== Polar metabolites in portal vein plasma of chow-fed male C57BL/6J mice (HILIC negative mode) ==

The portal vein drains the intestine, spleen and pancreas into the liver, so its blood carries absorbed nutrients, reabsorbed bile acids and microbial products before they reach the liver. Portal blood was taken from male C57BL/6J mice on standard chow after a two-hour fast. Plasma polar metabolites were profiled by HILIC LC-MS in negative ion mode.

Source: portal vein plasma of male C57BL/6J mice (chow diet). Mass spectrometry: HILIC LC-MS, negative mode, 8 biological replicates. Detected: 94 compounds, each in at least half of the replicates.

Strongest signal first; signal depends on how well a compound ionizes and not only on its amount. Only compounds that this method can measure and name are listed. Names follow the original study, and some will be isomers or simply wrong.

Hexose
Citric acid or Isocitric acid
Malic acid
Leucine or Isoleucine
Uridine
Lactic acid
Fucose
Taurocholic acid
Succinic acid
Valine
Phenylalanine
Sorbitol
Pseudouridine
Aconitic acid
Taurine
Fumaric acid or Maleic acid
Glutamine
Adonitol or Arabitol
N-Acetylglutamine
Alanine
Methionine
Taurodeoxycholic acid or Taurochenodeoxycholic acid
Lysine
Tryptophan
Pantothenic acid
N-Acetylglutamic acid
Proline
Histidine
Caprylic acid
Sucrose or Lactose or Trehalose
2-Hydroxyglutaric acid
Uracil
AMP
Glutathione disulfide
Hippuric acid
4-Hydroxybenzaldehyde
Tyrosine
Glutamic acid
Eicosapentaenoic acid
Glycerol 3-phosphate
3-Phosphoglyceric acid
Methylsuccinic acid
Pyruvic acid
Docosapentaenoic acid
Threonine
Thymine
Serine
N1-Methyl-2-pyridone-5-carboxamide
Arginine
Asparagine
Cystine
2-Hydroxy-3-methylvaleric acid or Hydroxyisocaproic acid
Sebacic acid
3-Methyl-2-oxovaleric acid or 4-Methyl-2-oxovaleric acid
4-Pyridoxic acid
Mesaconic acid
Citrulline
Pentadecanoic acid
Oxalic acid
Malonic acid
Caffeic acid
Adipic acid or Methylglutaric acid
Hexose phosphate
Pentose phosphate
Aspartic acid
10Z-Heptadecenoic acid
Ascorbic acid
2-Isopropylmalic acid
Suberic acid
Ethylmalonic acid
Glycolic acid
Corticosterone
3-Methyladipic acid or Pimelic acid
1-Methylhistidine
Hexanoic acid
Threitol
2-Phosphoglyceric acid
Glyceric acid
Cytidine
4-Methylcatechol
N6-Acetyllysine
N-Acetylalanine
Aminobutyric acid
2-Aminoadipic acid
UMP
Butyric acid
Homovanillic acid
Dihydroxyacetone phosphate or Glyceraldehyde 3-phosphate
Quinolinic acid
Imidazole lactic acid
6-Phosphogluconic acid
2-Aminooctanoic acid
3-Methylhistidine
Kynurenine